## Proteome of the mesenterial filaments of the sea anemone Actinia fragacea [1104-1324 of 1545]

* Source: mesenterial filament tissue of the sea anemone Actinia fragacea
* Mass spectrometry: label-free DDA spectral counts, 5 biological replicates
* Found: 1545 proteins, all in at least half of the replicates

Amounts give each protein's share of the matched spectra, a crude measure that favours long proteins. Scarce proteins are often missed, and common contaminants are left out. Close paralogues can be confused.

gene,description,amount (ppm)
LOC116304391,Titin-like,170
LOC116298777,Coatomer subunit beta',170
LOC116293598,Carbonic anhydrase,170
LOC116289412,U6 snRNA-associated Sm-like protein LSm3,170
LOC116300756,Skeletal aspartic acid-rich protein 2-like isoform X1,170
LOC116291169,THAP domain-containing protein 4-like,170
LOC116306879,Epoxide hydrolase 1-like,170
LOC116305772,Uncharacterized protein LOC116305772,170
LOC116296343,Programmed cell death protein 4,170
LOC116303982,Uncharacterized protein LOC116303982,170
LOC116308082,Eukaryotic translation initiation factor 4H,170
LOC116305290,Superoxide dismutase,170
LOC116289498,Adenosylhomocysteinase,170
LOC116305095,Transmembrane protein 214-A-like,170
LOC116308816,Small ubiquitin-related modifier,170
LOC116301038,Tubby-like protein,170
LOC116301179,Collagen alpha chain-like,170
LOC116290564,Transducin-like enhancer protein 1 isoform X1,170
LOC116307841,Purple acid phosphatase,170
LOC116304927,Outer dense fiber protein 2-like,170
LOC116287999,phosphoethanolamine N-methyltransferase,170
LOC116287656,Chymotrypsin-like elastase family member 2A,170
LOC116294918,Glutaminyl-peptide cyclotransferase,170
LOC116290936,Ran-binding protein 3-like isoform X1,170
LOC116297570,Grainyhead-like protein 2 homolog isoform X1,170
LOC116304477,Wiskott-Aldrich syndrome protein family member,170
LOC116287345,Tripeptidyl-peptidase 1,170
LOC116297971,SPARC-like,170
LOC116286706,Golgi resident protein GCP60-like,170
LOC116296398,Maleylacetoacetate isomerase-like,170
LOC116302090,Cytoskeleton-associated protein 5-like,170
LOC116302302,Katanin p60 ATPase-containing subunit A1,170
LOC116296352,60S ribosomal protein L32,170
LOC116288106,Clustered mitochondria protein homolog,170
LOC116296596,NADH dehydrogenase [ubiquinone] 1 beta subcomplex subunit 9,170
LOC116291108,Arpin,170
LOC116295527,A disintegrin and metalloproteinase with thrombospondin motifs 6-like,170
LOC116293720,Coatomer subunit zeta,170
LOC116290881,Dystrobrevin beta-like,170
LOC116300402,Biogenesis of lysosome-related organelles complex 1 subunit 2-like,170
LOC116308677,APOBEC1 complementation factor-like isoform X1,170
LOC116299510,Gamma-interferon-inducible lysosomal thiol reductase-like,170
LOC116286612,Acid ceramidase,170
LOC116301875,Peptidase M20 domain-containing protein 2,170
LOC116290140,peptidylprolyl isomerase,170
LOC116306876,Hematopoietic prostaglandin D synthase-like,170
LOC116306919,Stress response protein nst1-like,170
LOC116298806,Sorting nexin-17,170
LOC116288218,Uncharacterized protein LOC116288218,170
LOC116308623,NSFL1 cofactor p47-like,170
LOC116301216,Symplekin-like,170
LOC116287260,Endoplasmic reticulum resident protein 29-like,170
LOC116286609,Uncharacterized protein LOC116286609,170
LOC116302379,(S)-3-amino-2-methylpropionate transaminase,170
LOC116306573,Uncharacterized protein LOC116306573,170
LOC116287950,Mucin-5AC-like,170
LOC116287577,DNA replication licensing factor MCM5,170
LOC116287602,GFP-like non-fluorescent chromoprotein FP595,170
LOC116301701,Dedicator of cytokinesis protein 7-like,170
LOC116289897,cGMP-dependent protein kinase,170
LOC116291457,"Enoyl-CoA delta isomerase 1, mitochondrial",170
LOC116298552,vesicle-fusing ATPase,170
LOC116297821,Translin-associated factor X-interacting protein 1-like,170
LOC116301825,Asparagine synthetase [glutamine-hydrolyzing],170
LOC116288783,Microtubule-associated protein RP/EB family member 1-like,170
LOC116306334,alpha-mannosidase,170
LOC116291424,Glutathione S-transferase kappa,170
LOC116298596,Tumor susceptibility gene 101 protein-like isoform X1,170
LOC116306054,TOM1-like protein 2 isoform X1,170
LOC116295494,A disintegrin and metalloproteinase with thrombospondin motifs 18-like,170
LOC116300354,beta-N-acetylhexosaminidase,170
LOC116290787,Geminin-like,170
LOC116288423,Uncharacterized protein LOC116288423,170
LOC116295106,Metalloendopeptidase,170
LOC116297113,Glycine cleavage system P protein,170
LOC116306472,Uncharacterized protein LOC116306472 isoform X1,170
LOC116304721,Peptidase M20 domain-containing protein 2,170
LOC116304789,Glutathione hydrolase 1 proenzyme-like,170
LOC116295842,N-acetylgalactosamine kinase-like,170
LOC116306116,Uncharacterized protein LOC116306116,170
LOC116300745,Cleavage and polyadenylation specificity factor subunit 6-like isoform X1,170
LOC116298055,Leucine-rich repeat-containing protein 34-like,170
LOC116300180,Sorting nexin-30-like,170
LOC116286309,Cell division cycle 5-related protein,170
LOC116295943,Betaine--homocysteine S-methyltransferase 1-like,170
LOC116296709,Adseverin-like,170
LOC116294153,non-specific serine/threonine protein kinase,170
LOC116300597,Transcriptional repressor protein YY1-like isoform X1,170
LOC116299739,Uncharacterized protein LOC116299739,170
LOC116308607,Transcription elongation regulator 1-like,170
LOC116305004,Pre-mRNA-processing-splicing factor 8,170
LOC116303125,Filamin-A-like,170
LOC116287873,Serine/arginine-rich splicing factor 1B-like,170
LOC116289179,Uncharacterized protein LOC116289179,170
LOC116297128,Ribosomal protein L37,170
LOC116305312,Histone-binding protein RBBP7,170
LOC116293109,Eukaryotic translation initiation factor 6,170
LOC116296805,U6 snRNA-associated Sm-like protein LSm6,170
LOC116294706,Protein HTATIP2,170
LOC116290262,Protein quaking-like isoform X1,170
LOC116298996,"Presequence protease, mitochondrial",170
LOC116291898,Ras-like protein rasG,170
LOC116291026,"ADP-ribose pyrophosphatase, mitochondrial-like",170
LOC116308229,Rab9 effector protein with kelch motifs-like,170
LOC116292838,Histone H2A,170
LOC116298670,26S proteasome non-ATPase regulatory subunit 4,170
LOC116308631,Protein HID1-like,170
LOC116299931,Uncharacterized protein LOC116299931,170
LOC116296162,Centromere protein F-like,170
LOC116295563,Sodium channel and clathrin linker 1-like,170
LOC116302003,DnaJ homolog subfamily B member 11-like,170
LOC116289565,Actin-related protein 2,170
LOC116290672,Synapse-associated protein 1-like,170
LOC116290005,hydroxyacid-oxoacid transhydrogenase,170
LOC116308882,Acyl carrier protein,170
LOC116297813,F-actin-uncapping protein LRRC16A-like isoform X1,170
LOC116299384,Alpha-mannosidase,170
LOC116296064,C-Jun-amino-terminal kinase-interacting protein 4-like,170
LOC116287402,A disintegrin and metalloproteinase with thrombospondin motifs adt-2-like,170
LOC116305074,UBX domain-containing protein 4,170
LOC116293185,Protein scribble homolog,170
LOC116294740,Glutathione hydrolase 1 proenzyme-like,170
LOC116292746,Uncharacterized protein LOC116292746,170
LOC116302441,Charged multivesicular body protein 5,170
LOC116292354,Cohesin subunit SA-2-like,170
LOC116298073,alpha-L-fucosidase,170
LOC116301041,60S ribosomal protein L44,170
LOC116301657,Serine/threonine-protein kinase TBK1-like,170
LOC116290047,Protein PTHB1-like,170
LOC116305454,Dynein regulatory complex protein 11-like,170
LOC116295817,RWD domain-containing protein 1-like,170
LOC116303719,Protein phosphatase 1 regulatory subunit 12B,160
LOC116304392,Microtubule-actin cross-linking factor 1-like,160
LOC116289159,Coatomer subunit epsilon,160
LOC116290129,Ribosomal protein L19,160
LOC116299389,Calcyclin-binding protein,160
LOC116297822,Protein LONG AFTER FAR-RED 3-like,160
LOC116294071,Uncharacterized protein LOC116294071 isoform X1,160
LOC116305239,Endothelin-converting enzyme homolog isoform X1,160
LOC116294988,Vacuolar protein sorting-associated protein 13A-like,150
LOC116293837,Arginine kinase-like,150
LOC116301406,Succinate-semialdehyde dehydrogenase,150
LOC116295151,Cathepsin L1-like,150
LOC116308784,Large ribosomal subunit protein eL31,150
LOC116297468,"Stomatin-like protein 2, mitochondrial",150
LOC116299210,"NADH-ubiquinone oxidoreductase 75 kDa subunit, mitochondrial",150
LOC116288721,RNA helicase,150
LOC116296407,Tubulin beta chain,150
LOC116293580,Tyrosine-protein kinase,150
LOC116299569,"Aspartate--tRNA ligase, cytoplasmic",150
LOC116294208,FERM domain-containing protein 5-like,150
LOC116308660,"NADH dehydrogenase [ubiquinone] 1 alpha subcomplex subunit 9, mitochondrial",150
LOC116304475,Malic enzyme,150
LOC116298175,RNA helicase,150
LOC116304549,Adipose-secreted signaling protein,150
LOC116287078,DNA damage-binding protein 1-like,150
LOC116301266,Tripartite motif-containing protein 3-like,140
LOC116294067,Uncharacterized protein CG3556-like,140
LOC116302679,Serine/arginine-rich splicing factor 7-like,140
LOC116303578,Uncharacterized protein LOC116303578,140
LOC116290423,Elongation factor 1-delta-like isoform X1,140
LOC116296730,Basic proline-rich protein-like,140
LOC116292168,Microtubule-associated protein futsch-like isoform X1,140
LOC116300689,von Willebrand factor-like,140
LOC116298394,Uncharacterized protein LOC116298394 isoform X1,140
LOC116287885,Uncharacterized protein LOC116287885,140
LOC116306827,Uncharacterized protein LOC116306827,140
LOC116288121,EH domain-containing protein 3-like,140
LOC116296726,Uncharacterized protein LOC116296726 isoform X1,140
LOC116295498,A disintegrin and metalloproteinase with thrombospondin motifs 16-like,140
LOC116299189,Uncharacterized protein LOC116299189,140
LOC116307124,Myotrophin-like,140
LOC116302289,Serine/arginine repetitive matrix protein 1,140
LOC116307862,ABC transporter G family member 28-like,140
LOC116288165,Uncharacterized protein LOC116288165 isoform X1,140
LOC116303745,Syntenin-1-like,140
LOC116302910,Uncharacterized protein LOC116302910,140
LOC116303632,Transcriptional repressor p66 alpha-like,140
LOC116297917,Obg-like ATPase 1,140
LOC116308013,Uncharacterized protein LOC116308013,140
LOC116288521,Uncharacterized protein LOC116288521,140
LOC116289200,Uncharacterized protein LOC116289200,140
LOC116302377,Pyridoxal-dependent decarboxylase domain-containing protein 2,140
LOC116295942,Nucleolar protein 58,140
LOC116286800,ubiquitinyl hydrolase 1,140
LOC116289893,Uncharacterized protein LOC116289893,140
LOC116296149,E2 ubiquitin-conjugating enzyme,140
LOC116304746,Nuclear transport factor 2,140
LOC116303133,Intraflagellar transport protein 57 homolog,140
LOC116301802,26S proteasome regulatory subunit 6A-B,140
LOC116296445,NudC domain-containing protein 1,140
LOC116308718,Arp2/3 complex 34 kDa subunit,140
LOC116286846,Actin-like protein 6A,140
LOC116303256,"Succinate dehydrogenase [ubiquinone] iron-sulfur subunit, mitochondrial",140
LOC116299347,26S proteasome regulatory subunit 4,140
LOC116300887,Uncharacterized protein LOC116300887,140
LOC116302059,Histone H1-delta-like,140
LOC116294080,Tubulin alpha chain,140
LOC116292985,glutamate carboxypeptidase II,140
LOC116300724,RING-type E3 ubiquitin transferase,140
LOC116290956,alcohol dehydrogenase (NADP(+)),140
LOC116289672,Mitogen-activated protein kinase,140
LOC116286646,"Isoleucine--tRNA ligase, cytoplasmic",140
LOC116298457,Uncharacterized protein LOC116298457 isoform X1,140
LOC116306389,"2-amino-3-ketobutyrate coenzyme A ligase, mitochondrial",130
LOC116297210,Vacuolar proton pump subunit B,130
LOC116295946,Arylsulfatase B-like,130
LOC116292830,EH domain-binding protein 1-like isoform X1,130
LOC116302944,Coiled-coil domain-containing protein CG32809-like isoform X1,130
LOC116306668,Uncharacterized protein LOC116306668,130
LOC116291310,Intersectin-1-like isoform X1,130
LOC116297198,Hedgehog protein,130
LOC116302722,Vesicle transport through interaction with t-SNAREs homolog 1B-like,130
LOC116300467,Steroid 21-hydroxylase,130
LOC116306647,Uncharacterized protein LOC116306647,130
LOC116305247,Uncharacterized protein LOC116305247,130
LOC116296690,small monomeric GTPase,130
LOC116295300,Myosin-9-like,130
LOC116296960,Aldose 1-epimerase,130
LOC116294904,Gephyrin-like,130
LOC116286992,Peptidyl-prolyl cis-trans isomerase,130